**Y48A5A.1 Protein SHQ1 homolog, Caenorhabditis elegans**

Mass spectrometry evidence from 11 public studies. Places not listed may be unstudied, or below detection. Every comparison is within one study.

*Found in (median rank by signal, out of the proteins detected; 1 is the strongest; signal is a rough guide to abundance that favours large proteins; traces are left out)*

  whole body [#2600 of 5200 (5 studies, 2400 to 4100)]
  whole animal [#2800 of 5500 (2 studies, 2500 to 3200)]
  L4 larva [#3300 of 6000 (1 study)]
  young adult [#3200 of 5400 (1 study)]
  whole organism [#3200 of 5200 (2 studies, 3000 to 3400)]

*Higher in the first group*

  single whole adult Caenorhabditis elegans worms | adult day 10 vs adult day 5 | 1.9x (n=10)